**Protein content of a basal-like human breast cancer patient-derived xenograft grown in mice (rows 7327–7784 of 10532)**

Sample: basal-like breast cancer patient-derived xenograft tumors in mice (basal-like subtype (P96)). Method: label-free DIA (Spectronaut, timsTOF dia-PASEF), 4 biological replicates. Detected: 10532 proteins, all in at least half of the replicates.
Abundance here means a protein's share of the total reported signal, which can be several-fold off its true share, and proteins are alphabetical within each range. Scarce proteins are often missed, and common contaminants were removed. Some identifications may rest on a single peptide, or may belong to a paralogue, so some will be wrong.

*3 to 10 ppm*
symbol	name	organism
Abcd3	ATP-binding cassette sub-family D member 3	Mus musculus
ABCD4	Lysosomal cobalamin transporter ABCD4	Homo sapiens
Abhd14b	Putative protein-lysine deacylase ABHD14B	Mus musculus
Acot2	Acyl-coenzyme A thioesterase 2, mitochondrial	Mus musculus
Acox3	Peroxisomal acyl-coenzyme A oxidase 3	Mus musculus
ACSF2	Medium-chain acyl-CoA ligase ACSF2, mitochondrial	Homo sapiens
Actbl2	Beta-actin-like protein 2	Mus musculus
ADCY6	Adenylate cyclase type 6	Homo sapiens
Adipoq	Adiponectin	Mus musculus
Adprhl1	Inactive ADP-ribosyltransferase ARH2	Mus musculus
AEBP2	Zinc finger protein AEBP2	Homo sapiens
Ahsp	Alpha-hemoglobin-stabilizing protein	Mus musculus
Akt1s1	Proline-rich AKT1 substrate 1	Mus musculus
Alad	Delta-aminolevulinic acid dehydratase	Mus musculus
Alg2	Alpha-1,3/1,6-mannosyltransferase ALG2	Mus musculus
ALKBH7	Alpha-ketoglutarate-dependent dioxygenase alkB homolog 7, mitochondrial	Homo sapiens
ANKRD27	Ankyrin repeat domain-containing protein 27	Homo sapiens
ANKRD39	Ankyrin repeat domain-containing protein 39	Homo sapiens
Anks1a	Ankyrin repeat and SAM domain-containing protein 1A	Mus musculus
ANO8	Anoctamin-8	Homo sapiens
Ap3d1	AP-3 complex subunit delta-1	Mus musculus
AP4M1	AP-4 complex subunit mu-1	Homo sapiens
APBB1	Amyloid beta precursor protein binding family B member 1	Homo sapiens
Apbb1ip	Amyloid beta A4 precursor protein-binding family B member 1-interacting protein	Mus musculus
APBB2	Amyloid beta precursor protein binding family B member 2	Homo sapiens
Apoo	MICOS complex subunit Mic26	Mus musculus
APPL2	DCC-interacting protein 13-beta	Homo sapiens
Arfrp1	ADP-ribosylation factor-related protein 1	Mus musculus
Arhgap31	Rho GTPase-activating protein 31	Mus musculus
Arhgef2	Rho guanine nucleotide exchange factor 2	Mus musculus
Arsa	Arylsulfatase A	Mus musculus
ASPM	Abnormal spindle-like microcephaly-associated protein	Homo sapiens
Atl3	Atlastin-3	Mus musculus
Atp13a2	Polyamine-transporting ATPase 13A2	Mus musculus
ATP8B1	Phospholipid-transporting ATPase IC	Homo sapiens
ATPAF2	ATP synthase mitochondrial F1 complex assembly factor 2	Homo sapiens
Aven	Cell death regulator Aven	Mus musculus
Babam1	BRISC and BRCA1-A complex member 1	Mus musculus
BCL11A	BCL11 transcription factor A	Homo sapiens
BCL2L11	Bcl-2-like protein 11	Homo sapiens
Bclaf1	Bcl-2-associated transcription factor 1	Mus musculus
BCOR	BCL-6 corepressor	Homo sapiens
BICRA	BRD4-interacting chromatin-remodeling complex-associated protein	Homo sapiens
Bin2	Bridging integrator 2	Mus musculus
Birc6	Dual E2 ubiquitin-conjugating enzyme/E3 ubiquitin-protein ligase BIRC6	Mus musculus
BORCS6	BLOC-1-related complex subunit 6	Homo sapiens
BRI3BP	BRI3-binding protein	Homo sapiens
BRMS1	Breast cancer metastasis-suppressor 1	Homo sapiens
BRPF3	Bromodomain and PHD finger-containing protein 3	Homo sapiens
BTD	Biotinidase	Homo sapiens
C2orf72	Uncharacterized protein C2orf72	Homo sapiens
C3orf38	Uncharacterized protein C3orf38	Homo sapiens
Ca13	Carbonic anhydrase 13	Mus musculus
CA9	Carbonic anhydrase 9	Homo sapiens
CABIN1	Calcineurin-binding protein cabin-1	Homo sapiens
CAMKMT	Calmodulin-lysine N-methyltransferase	Homo sapiens
Caprin1	Caprin-1	Mus musculus
CARD6	Caspase recruitment domain-containing protein 6	Homo sapiens
Carhsp1	Calcium-regulated heat stable protein 1	Mus musculus
CCDC137	Coiled-coil domain-containing protein 137	Homo sapiens
Ccdc93	Coiled-coil domain-containing protein 93	Mus musculus
Ccn2	CCN family member 2	Mus musculus
Cd47	Leukocyte surface antigen CD47	Mus musculus
Cda	Cytidine deaminase	Mus musculus
Cdc42ep4	Cdc42 effector protein 4	Mus musculus
CDCA5	Sororin	Homo sapiens
CDK5RAP2	CDK5 regulatory subunit-associated protein 2	Homo sapiens
CENPL	Centromere protein L	Homo sapiens
Cep170	Centrosomal protein of 170 kDa	Mus musculus
CEP250	Centrosome-associated protein CEP250	Homo sapiens
CHCHD4	Mitochondrial intermembrane space import and assembly protein 40	Homo sapiens
CHM	Rab proteins geranylgeranyltransferase component A 1	Homo sapiens
Chmp4b	Charged multivesicular body protein 4b	Mus musculus
Clec11a	C-type lectin domain family 11 member A	Mus musculus
CLN3	Battenin	Homo sapiens
Clybl	Citramalyl-CoA lyase, mitochondrial	Mus musculus
CLYBL	Citramalyl-CoA lyase, mitochondrial	Homo sapiens
CMTR2	Cap-specific mRNA (nucleoside-2'-O-)-methyltransferase 2	Homo sapiens
Cnpy2	Protein canopy homolog 2	Mus musculus
COG5	Conserved oligomeric Golgi complex subunit 5	Homo sapiens
Colec12	Collectin-12	Mus musculus
Commd3	COMM domain-containing protein 3	Mus musculus
Commd8	COMM domain-containing protein 8	Mus musculus
Commd9	COMM domain-containing protein 9	Mus musculus
Cops4	COP9 signalosome complex subunit 4	Mus musculus
Copz2	Coatomer subunit zeta-2	Mus musculus
COX18	Cytochrome c oxidase assembly protein COX18, mitochondrial	Homo sapiens
Cpa3	Mast cell carboxypeptidase A	Mus musculus
Cpped1	Serine/threonine-protein phosphatase CPPED1	Mus musculus
CROCC	Rootletin	Homo sapiens
CSPP1	Centrosome and spindle pole-associated protein 1	Homo sapiens
Cul2	Cullin-2	Mus musculus
Ddx5	Probable ATP-dependent RNA helicase DDX5	Mus musculus
DENND4B	DENN domain-containing protein 4B	Homo sapiens
DEPTOR	DEP domain-containing mTOR-interacting protein	Homo sapiens
Dhrs1	Dehydrogenase/reductase SDR family member 1	Mus musculus
DHX32	Putative pre-mRNA-splicing factor ATP-dependent RNA helicase DHX32	Homo sapiens
Dnajc10	DnaJ homolog subfamily C member 10	Mus musculus
Dnase2	Deoxyribonuclease-2-alpha	Mus musculus
Dnmt1	DNA (cytosine-5)-methyltransferase 1	Mus musculus
Dok3	Docking protein 3	Mus musculus
DPY19L1	Protein C-mannosyl-transferase DPY19L1	Homo sapiens
DTWD2	tRNA-uridine aminocarboxypropyltransferase 2	Homo sapiens
DYNC2I2	Cytoplasmic dynein 2 intermediate chain 2	Homo sapiens
E2F4	Transcription factor E2F4	Homo sapiens
Ecpas	Proteasome adapter and scaffold protein ECM29	Mus musculus
EEF2K	Eukaryotic elongation factor 2 kinase	Homo sapiens
Eif2ak2	Interferon-induced, double-stranded RNA-activated protein kinase	Mus musculus
EIF2AK3	Eukaryotic translation initiation factor 2-alpha kinase 3	Homo sapiens
Eif2b4	Translation initiation factor eIF2B subunit delta	Mus musculus
Eif3d	Eukaryotic translation initiation factor 3 subunit D	Mus musculus
Elac2	Zinc phosphodiesterase ELAC protein 2	Mus musculus
Elmo2	Engulfment and cell motility protein 2	Mus musculus
EMC9	ER membrane protein complex subunit 9	Homo sapiens
Enoph1	Enolase-phosphatase E1	Mus musculus
Epb41	Protein 4.1	Mus musculus
ERCC6	Chimeric ERCC6-PGBD3 protein	Homo sapiens
ESPL1	Separin	Homo sapiens
EYA3	Protein phosphatase EYA3	Homo sapiens
FABP5	Fatty acid-binding protein 5	Homo sapiens
FAM111A	Serine protease FAM111A	Homo sapiens
Fam83h	Protein FAM83H	Mus musculus
FANCA	Fanconi anemia group A protein	Homo sapiens
FASTKD1	FAST kinase domain-containing protein 1, mitochondrial	Homo sapiens
FBXL15	F-box/LRR-repeat protein 15	Homo sapiens
Fbxo4	F-box only protein 4	Mus musculus
FBXW2	F-box/WD repeat-containing protein 2	Homo sapiens
Fbxw8	F-box/WD repeat-containing protein 8	Mus musculus
Fcho2	F-BAR domain only protein 2	Mus musculus
Fermt2	Fermitin family homolog 2	Mus musculus
Fes	Tyrosine-protein kinase Fes/Fps	Mus musculus
Filip1l	Filamin A-interacting protein 1-like	Mus musculus
FMO1	Flavin-containing monooxygenase 1	Homo sapiens
Fosl2	Fos-related antigen 2	Mus musculus
FOXC1	Forkhead box protein C1	Homo sapiens
FRS2	Fibroblast growth factor receptor substrate 2	Homo sapiens
FRY	Protein furry homolog	Homo sapiens
FUT8	Alpha-(1,6)-fucosyltransferase	Homo sapiens
Gab2	GRB2-associated-binding protein 2	Mus musculus
Gamt	Guanidinoacetate N-methyltransferase	Mus musculus
Ggcx	Vitamin K-dependent gamma-carboxylase	Mus musculus
GGNBP2	Gametogenetin-binding protein 2	Homo sapiens
GLB1L2	Beta-galactosidase-1-like protein 2	Homo sapiens
GLUD2	Glutamate dehydrogenase 2, mitochondrial	Homo sapiens
Gmfg	Glia maturation factor gamma	Mus musculus
Golga2	Golgin subfamily A member 2	Mus musculus
GORASP1	Golgi reassembly-stacking protein 1	Homo sapiens
GPBP1	Vasculin	Homo sapiens
GPN2	GPN-loop GTPase 2	Homo sapiens
Gpnmb	Transmembrane glycoprotein NMB	Mus musculus
GSTT1	Glutathione S-transferase theta-1	Homo sapiens
Gstt2	Glutathione S-transferase theta-2	Mus musculus
Gstt3	Glutathione S-transferase theta-3	Mus musculus
Guk1	Guanylate kinase	Mus musculus
Gulp1	PTB domain-containing engulfment adapter protein 1	Mus musculus
H1-2	Histone H1.2	Mus musculus
Hbs1l	HBS1-like protein	Mus musculus
HECTD4	Probable E3 ubiquitin-protein ligase HECTD4	Homo sapiens
HENMT1	Small RNA 2'-O-methyltransferase	Homo sapiens
Hmgcl	Hydroxymethylglutaryl-CoA lyase, mitochondrial	Mus musculus
HMSD	Serpin-like protein HMSD	Homo sapiens
HPS6	BLOC-2 complex member HPS6	Homo sapiens
Hsd11b1	11-beta-hydroxysteroid dehydrogenase 1	Mus musculus
Hspa2	Heat shock-related 70 kDa protein 2	Mus musculus
HSPA4L	Heat shock 70 kDa protein 4L	Homo sapiens
IBTK	Inhibitor of Bruton tyrosine kinase	Homo sapiens
ICE1	Little elongation complex subunit 1	Homo sapiens
IFI35	Interferon-induced 35 kDa protein	Homo sapiens
IFIT1	Antiviral innate immune response effector IFIT1	Homo sapiens
IFIT5	Interferon-induced protein with tetratricopeptide repeats 5	Homo sapiens
IFT140	Intraflagellar transport protein 140 homolog	Homo sapiens
IFT74	Intraflagellar transport protein 74 homolog	Homo sapiens
IFT81	Intraflagellar transport protein 81 homolog	Homo sapiens
IGFBP5	Insulin-like growth factor-binding protein 5	Homo sapiens
IL1RN	Interleukin-1 receptor antagonist protein	Homo sapiens
Inpp1	Inositol polyphosphate 1-phosphatase	Mus musculus
INPP5A	Inositol polyphosphate-5-phosphatase A	Homo sapiens
INTS15	Integrator complex subunit 15	Homo sapiens
IRF9	Interferon regulatory factor 9	Homo sapiens
IRX3	Iroquois-class homeodomain protein IRX-3	Homo sapiens
ISG15	Ubiquitin-like protein ISG15	Homo sapiens
ITFG2	KICSTOR complex protein ITFG2	Homo sapiens
ITPKB	Inositol-trisphosphate 3-kinase B	Homo sapiens
JAK1	Tyrosine-protein kinase JAK1	Homo sapiens
Jpt2	Jupiter microtubule associated homolog 2	Mus musculus
JUNB	Transcription factor JunB	Homo sapiens
KBTBD2	Kelch repeat and BTB domain-containing protein 2	Homo sapiens
KBTBD7	Kelch repeat and BTB domain-containing protein 7	Homo sapiens
KCTD10	BTB/POZ domain-containing adapter for CUL3-mediated RhoA degradation protein 3	Homo sapiens
KCTD5	BTB/POZ domain-containing protein KCTD5	Homo sapiens
Kgd4	Alpha-ketoglutarate dehydrogenase component 4	Mus musculus
KHK	Ketohexokinase	Homo sapiens
KIDINS220	Kinase D-interacting substrate of 220 kDa	Homo sapiens
KPTN	KICSTOR complex protein kaptin	Homo sapiens
KRIT1	Krev interaction trapped protein 1	Homo sapiens
KTI12	Protein KTI12 homolog	Homo sapiens
KYAT3	Kynurenine--oxoglutarate transaminase 3	Homo sapiens
KYNU	Kynureninase	Homo sapiens
L3hypdh	Trans-L-3-hydroxyproline dehydratase	Mus musculus
Lancl1	Glutathione S-transferase LANCL1	Mus musculus
LCMT2	tRNA wybutosine-synthesizing protein 4	Homo sapiens
LGALS8	Galectin-8	Homo sapiens
Limd1	LIM domain-containing protein 1	Mus musculus
LNX1	E3 ubiquitin-protein ligase LNX	Homo sapiens
LPCAT2	Lysophosphatidylcholine acyltransferase 2	Homo sapiens
Lpl	Lipoprotein lipase	Mus musculus
Lrpprc	Leucine-rich PPR motif-containing protein, mitochondrial	Mus musculus
Ltbp4	Latent-transforming growth factor beta-binding protein 4	Mus musculus
LYRM7	Complex III assembly factor LYRM7	Homo sapiens
MACIR	Macrophage immunometabolism regulator	Homo sapiens
Macroh2a1	Core histone macro-H2A.1	Mus musculus
MAFF	Transcription factor MafF	Homo sapiens
Mansc1	MANSC domain-containing protein 1	Mus musculus
MAP1A	Microtubule-associated protein 1A	Homo sapiens
MAP3K1	Mitogen-activated protein kinase kinase kinase 1	Homo sapiens
MAP3K4	Mitogen-activated protein kinase kinase kinase 4	Homo sapiens
MAPDA	N6-Methyl-AMP deaminase	Homo sapiens
Mars1	Methionine--tRNA ligase, cytoplasmic	Mus musculus
Masp1	Mannan-binding lectin serine protease 1	Mus musculus
Matn2	Matrilin-2	Mus musculus
METTL2B	tRNA N(3)-cytidine methyltransferase METTL2B	Homo sapiens
Mex3d	RNA-binding protein MEX3D	Mus musculus
MIB1	E3 ubiquitin-protein ligase MIB1	Homo sapiens
MICAL1	[F-actin]-monooxygenase MICAL1	Homo sapiens
Mif4gd	MIF4G domain-containing protein	Mus musculus
MINK1	Misshapen-like kinase 1	Homo sapiens
Minpp1	Multiple inositol polyphosphate phosphatase 1	Mus musculus
MISP3	Uncharacterized protein MISP3	Homo sapiens
MITD1	MIT domain-containing protein 1	Homo sapiens
MLPH	Melanophilin	Homo sapiens
Mmp9	Matrix metalloproteinase-9	Mus musculus
MNT	Max-binding protein MNT	Homo sapiens
Mpeg1	Macrophage-expressed gene 1 protein	Mus musculus
MPLKIP	M-phase-specific PLK1-interacting protein	Homo sapiens
Mrtfb	Myocardin-related transcription factor B	Mus musculus
MSRB2	Methionine-R-sulfoxide reductase B2, mitochondrial	Homo sapiens
MT-ND2	NADH-ubiquinone oxidoreductase chain 2	Homo sapiens
MT-ND6	NADH-ubiquinone oxidoreductase chain 6	Homo sapiens
MTRF1L	Peptide chain release factor 1-like, mitochondrial	Homo sapiens
MUC5B	Mucin-5B	Homo sapiens
MUC6	Mucin-6	Homo sapiens
Mustn1	Musculoskeletal embryonic nuclear protein 1	Mus musculus
MXRA7	Matrix-remodeling-associated protein 7	Homo sapiens
Myl3	Myosin light chain 3	Mus musculus
Myo1b	Unconventional myosin-Ib	Mus musculus
Myo7a	Unconventional myosin-VIIa	Mus musculus
NADK	NAD kinase	Homo sapiens
NCAM2	Neural cell adhesion molecule 2	Homo sapiens
Ndufb4	NADH dehydrogenase [ubiquinone] 1 beta subcomplex subunit 4	Mus musculus
NEIL2	Endonuclease 8-like 2	Homo sapiens
NEMP1	Nuclear envelope integral membrane protein 1	Homo sapiens
NFKBIA	NF-kappa-B inhibitor alpha	Homo sapiens
NFKBIB	NF-kappa-B inhibitor beta	Homo sapiens
NFX1	Transcriptional repressor NF-X1	Homo sapiens
Nherf1	Na(+)/H(+) exchange regulatory cofactor NHE-RF1	Mus musculus
NIBAN1	Protein Niban 1	Homo sapiens
Nipsnap2	Protein NipSnap homolog 2	Mus musculus
Nit2	Omega-amidase NIT2	Mus musculus
Nln	Neurolysin, mitochondrial	Mus musculus
NMI	N-myc-interactor	Homo sapiens
NPNT	Nephronectin	Homo sapiens
Nrdc	Nardilysin	Mus musculus
NSRP1	Nuclear speckle splicing regulatory protein 1	Homo sapiens
Nt5c3a	Cytosolic 5'-nucleotidase 3A	Mus musculus
NTAQ1	Protein N-terminal glutamine amidohydrolase	Homo sapiens
NUDT22	Uridine diphosphate glucose pyrophosphatase NUDT22	Homo sapiens
Nup160	Nuclear pore complex protein Nup160	Mus musculus
Nup50	Nuclear pore complex protein Nup50	Mus musculus
OIP5	Protein Mis18-beta	Homo sapiens
OPHN1	Oligophrenin-1	Homo sapiens
ORM2	Alpha-1-acid glycoprotein 2	Homo sapiens
OSBPL3	Oxysterol-binding protein-related protein 3	Homo sapiens
OXNAD1	Oxidoreductase NAD-binding domain-containing protein 1	Homo sapiens
PAFAH2	Platelet-activating factor acetylhydrolase 2, cytoplasmic	Homo sapiens
Panx1	Pannexin-1	Mus musculus
Park7	Parkinson disease protein 7 homolog	Mus musculus
Parp12	Protein mono-ADP-ribosyltransferase PARP12	Mus musculus
PARP14	Protein mono-ADP-ribosyltransferase PARP14	Homo sapiens
PARP9	Protein mono-ADP-ribosyltransferase PARP9	Homo sapiens
Pbdc1	Protein PBDC1	Mus musculus
PBLD	Phenazine biosynthesis-like domain-containing protein	Homo sapiens
Pcyt1a	Choline-phosphate cytidylyltransferase A	Mus musculus
Pdxdc1	Pyridoxal-dependent decarboxylase domain-containing protein 1	Mus musculus
PDZRN3	E3 ubiquitin-protein ligase PDZRN3	Homo sapiens
PEG10	Retrotransposon-derived protein PEG10	Homo sapiens
Pfkp	ATP-dependent 6-phosphofructokinase, platelet type	Mus musculus
PGS1	CDP-diacylglycerol--glycerol-3-phosphate 3-phosphatidyltransferase, mitochondrial	Homo sapiens
PHF12	PHD finger protein 12	Homo sapiens
PHKA1	Phosphorylase b kinase regulatory subunit alpha, skeletal muscle isoform	Homo sapiens
PHPT1	14 kDa phosphohistidine phosphatase	Homo sapiens
PIBF1	Progesterone-induced-blocking factor 1	Homo sapiens
PLCB1	1-phosphatidylinositol 4,5-bisphosphate phosphodiesterase beta-1	Homo sapiens
PLCD1	1-phosphatidylinositol 4,5-bisphosphate phosphodiesterase delta-1	Homo sapiens
PLEKHG4B	Pleckstrin homology domain-containing family G member 4B	Homo sapiens
PLEKHH3	Pleckstrin homology domain-containing family H member 3	Homo sapiens
PLEKHS1	Pleckstrin homology domain-containing family S member 1	Homo sapiens
PLXNB3	Plexin-B3	Homo sapiens
Pmpca	Mitochondrial-processing peptidase subunit alpha	Mus musculus
PMS1	PMS1 protein homolog 1	Homo sapiens
PNPLA4	Patatin-like phospholipase domain-containing protein 4	Homo sapiens
Pnpo	Pyridoxine-5'-phosphate oxidase	Mus musculus
POF1B	Protein POF1B	Homo sapiens
Pofut1	GDP-fucose protein O-fucosyltransferase 1	Mus musculus
POGLUT1	Protein O-glucosyltransferase 1	Homo sapiens
Polr2c	DNA-directed RNA polymerase II subunit RPB3	Mus musculus
POLR3GL	DNA-directed RNA polymerase III subunit RPC7-like	Homo sapiens
POMGNT1	Protein O-linked-mannose beta-1,2-N-acetylglucosaminyltransferase 1	Homo sapiens
PPP1R9B	Neurabin-2	Homo sapiens
PPP2R3A	Serine/threonine-protein phosphatase 2A regulatory subunit B'' subunit alpha	Homo sapiens
Ppp6r3	Serine/threonine-protein phosphatase 6 regulatory subunit 3	Mus musculus
Pros1	Vitamin K-dependent protein S	Mus musculus
PROSER1	Proline and serine-rich protein 1	Homo sapiens
PROSER2	Proline and serine-rich protein 2	Homo sapiens
PRR14	Proline-rich protein 14	Homo sapiens
PRR14L	Protein PRR14L	Homo sapiens
Psmb5	Proteasome subunit beta type-5	Mus musculus
Psmd3	26S proteasome non-ATPase regulatory subunit 3	Mus musculus
PSRC1	Proline/serine-rich coiled-coil protein 1	Homo sapiens
PTPRG	Receptor-type tyrosine-protein phosphatase gamma	Homo sapiens
PUSL1	tRNA pseudouridine synthase-like 1	Homo sapiens
PWWP2B	PWWP domain-containing protein 2B	Homo sapiens
PXMP2	Peroxisomal membrane protein 2	Homo sapiens
Rad21	Double-strand-break repair protein rad21 homolog	Mus musculus
RALGAPA2	Ral GTPase-activating protein subunit alpha-2	Homo sapiens
Rasip1	Ras-interacting protein 1	Mus musculus
RAVER2	Ribonucleoprotein PTB-binding 2	Homo sapiens
RBFA	Putative ribosome-binding factor A, mitochondrial	Homo sapiens
RBIS	Ribosomal biogenesis factor	Homo sapiens
Rbm14	RNA-binding protein 14	Mus musculus
RBM23	Probable RNA-binding protein 23	Homo sapiens
RBM47	RNA-binding protein 47	Homo sapiens
RECQL4	ATP-dependent DNA helicase Q4	Homo sapiens
Rela	Transcription factor p65	Mus musculus
RFXANK	DNA-binding protein RFXANK	Homo sapiens
Rhot2	Mitochondrial Rho GTPase 2	Mus musculus
RIC1	Guanine nucleotide exchange factor subunit RIC1	Homo sapiens
RILPL1	RILP-like protein 1	Homo sapiens
RNF170	E3 ubiquitin-protein ligase RNF170	Homo sapiens
Ruvbl2	RuvB-like 2	Mus musculus
S100a1	Protein S100-A1	Mus musculus
S100a16	Protein S100-A16	Mus musculus
Samd9l	Sterile alpha motif domain-containing protein 9-like	Mus musculus
Sart1	U4/U6.U5 tri-snRNP-associated protein 1	Mus musculus
SCAP	Sterol regulatory element-binding protein cleavage-activating protein	Homo sapiens
SCGB1D2	Secretoglobin family 1D member 2	Homo sapiens
SCGB2A1	Mammaglobin-B	Homo sapiens
SCMH1	Polycomb protein SCMH1	Homo sapiens
Sdcbp	Syntenin-1	Mus musculus
SEC14L1	SEC14-like protein 1	Homo sapiens
SECISBP2	Selenocysteine insertion sequence-binding protein 2	Homo sapiens
SERINC1	Serine incorporator 1	Homo sapiens
SERPINA5	Plasma serine protease inhibitor	Homo sapiens
SERPINB8	Serpin B8	Homo sapiens
SERPINI1	Neuroserpin	Homo sapiens
SGF29	SAGA-associated factor 29	Homo sapiens
SGK3	Serine/threonine-protein kinase Sgk3	Homo sapiens
Sipa1	Signal-induced proliferation-associated protein 1	Mus musculus
Slc12a4	Solute carrier family 12 member 4	Mus musculus
SLC12A8	Solute carrier family 12 member 8	Homo sapiens
Slc25a11	Mitochondrial 2-oxoglutarate/malate carrier protein	Mus musculus
SLC26A6	Solute carrier family 26 member 6	Homo sapiens
SLC27A5	Long-chain fatty acid transport protein 5	Homo sapiens
SLC35B3	Adenosine 3'-phospho 5'-phosphosulfate transporter 2	Homo sapiens
SLC39A14	Metal cation symporter ZIP14	Homo sapiens
SLC43A3	Equilibrative nucleobase transporter 1	Homo sapiens
Slit3	Slit homolog 3 protein	Mus musculus
Smap2	Stromal membrane-associated protein 2	Mus musculus
SMUG1	Single-strand selective monofunctional uracil DNA glycosylase	Homo sapiens
Snap29	Synaptosomal-associated protein 29	Mus musculus
Snap47	Synaptosomal-associated protein 47	Mus musculus
SNTB1	Beta-1-syntrophin	Homo sapiens
SOX13	Transcription factor SOX-13	Homo sapiens
SP4	Transcription factor Sp4	Homo sapiens
SPDL1	Protein Spindly	Homo sapiens
SPG11	Spatacsin	Homo sapiens
SPICE1	Spindle and centriole-associated protein 1	Homo sapiens
Sra1	Steroid receptor RNA activator 1	Mus musculus
Srsf9	Serine/arginine-rich splicing factor 9	Mus musculus
SS18L2	SS18-like protein 2	Homo sapiens
SSH2	Protein phosphatase Slingshot homolog 2	Homo sapiens
Syap1	Synapse-associated protein 1	Mus musculus
SYNJ2	Synaptojanin-2	Homo sapiens
TANK	TRAF family member-associated NF-kappa-B activator	Homo sapiens
Tapbp	Tapasin	Mus musculus
TAPT1	Transmembrane anterior posterior transformation protein 1 homolog	Homo sapiens
Tbc1d23	TBC1 domain family member 23	Mus musculus
TBC1D8B	TBC1 domain family member 8B	Homo sapiens
Tbcd	Tubulin-specific chaperone D	Mus musculus
Tbl2	Transducin beta-like protein 2	Mus musculus
Tcp11l1	T-complex protein 11-like protein 1	Mus musculus
TCP11L1	T-complex protein 11-like protein 1	Homo sapiens
TDP2	Tyrosyl-DNA phosphodiesterase 2	Homo sapiens
TDRD3	Tudor domain-containing protein 3	Homo sapiens
TDRP	Testis development-related protein	Homo sapiens
Thop1	Thimet oligopeptidase	Mus musculus
Thumpd1	THUMP domain-containing protein 1	Mus musculus
Timm44	Mitochondrial import inner membrane translocase subunit TIM44	Mus musculus
Tinagl1	Tubulointerstitial nephritis antigen-like	Mus musculus
Tjp2	Tight junction protein 2	Mus musculus
TLCD1	TLC domain-containing protein 1	Homo sapiens
TMEM132E	Transmembrane protein 132E	Homo sapiens
Tmx3	Protein disulfide-isomerase TMX3	Mus musculus
Tnfaip8l2	Tumor necrosis factor alpha-induced protein 8-like protein 2	Mus musculus
Tor3a	Torsin-3A	Mus musculus
Tpsb2	Tryptase beta-2	Mus musculus
TRIL	TLR4 interactor with leucine rich repeats	Homo sapiens
TRIM32	E3 ubiquitin-protein ligase TRIM32	Homo sapiens
Tsg101	Tumor susceptibility gene 101 protein	Mus musculus
TTC39A	Tetratricopeptide repeat protein 39A	Homo sapiens
TTC39B	Tetratricopeptide repeat protein 39B	Homo sapiens
TTC4	Tetratricopeptide repeat protein 4	Homo sapiens
Tubb1	Tubulin beta-1 chain	Mus musculus
TUT1	Speckle targeted PIP5K1A-regulated poly(A) polymerase	Homo sapiens
Txndc9	Thioredoxin domain-containing protein 9	Mus musculus
TYSND1	Peroxisomal leader peptide-processing protease	Homo sapiens
UBE2J2	Ubiquitin-conjugating enzyme E2 J2	Homo sapiens
UBN1	Ubinuclein-1	Homo sapiens
UBXN2A	UBX domain-containing protein 2A	Homo sapiens
ULK1	Serine/threonine-protein kinase ULK1	Homo sapiens
UNC13B	Protein unc-13 homolog B	Homo sapiens
Upf1	Regulator of nonsense transcripts 1	Mus musculus
UPF3A	Regulator of nonsense transcripts 3A	Homo sapiens
UQCC6	Ubiquinol-cytochrome c reductase complex assembly factor 6	Homo sapiens
UQCRH	Cytochrome b-c1 complex subunit 6, mitochondrial	Homo sapiens
USP43	Ubiquitin carboxyl-terminal hydrolase 43	Homo sapiens
Utp20	Small subunit processome component 20 homolog	Mus musculus
Vac14	Protein VAC14 homolog	Mus musculus
VANGL1	Vang-like protein 1	Homo sapiens
Vezt	Vezatin	Mus musculus
Vnn3	Vascular non-inflammatory molecule 3	Mus musculus
Vps16	Vacuolar protein sorting-associated protein 16 homolog	Mus musculus
WASF1	Actin-binding protein WASF1	Homo sapiens
Wasf2	Actin-binding protein WASF2	Mus musculus
Washc2	WASH complex subunit 2	Mus musculus
Wdr18	WD repeat-containing protein 18	Mus musculus
YIPF2	Protein YIPF2	Homo sapiens
YJU2B	Probable splicing factor YJU2B	Homo sapiens
Ythdc1	YTH domain-containing protein 1	Mus musculus
ZCCHC2	Zinc finger CCHC domain-containing protein 2	Homo sapiens
Zcchc4	rRNA N(6)-adenosine-methyltransferase ZCCHC4	Mus musculus
ZDBF2	DBF4-type zinc finger-containing protein 2	Homo sapiens
ZER1	Protein zer-1 homolog	Homo sapiens
ZFC3H1	Zinc finger C3H1 domain-containing protein	Homo sapiens
ZFP57	Zinc finger protein 57 homolog	Homo sapiens
ZFP64	Zinc finger protein 64	Homo sapiens
ZMYM1	Zinc finger MYM-type protein 1	Homo sapiens
ZNF250	Zinc finger protein 250	Homo sapiens
ZNF451	E3 SUMO-protein ligase ZNF451	Homo sapiens
ZNF512B	Zinc finger protein 512B	Homo sapiens
ZNF579	Zinc finger protein 579	Homo sapiens
ZNF608	Zinc finger protein 608	Homo sapiens
ZNF652	Zinc finger protein 652	Homo sapiens
ZNFX1	NFX1-type zinc finger-containing protein 1	Homo sapiens
ZNHIT6	Box C/D snoRNA protein 1	Homo sapiens
ZRSR2	U2 small nuclear ribonucleoprotein auxiliary factor 35 kDa subunit-related protein 2	Homo sapiens
ZWILCH	Protein zwilch homolog	Homo sapiens
ZWINT	Outer kinetochore KNL1 complex subunit ZWINT	Homo sapiens
ZYG11B	Protein zyg-11 homolog B	Homo sapiens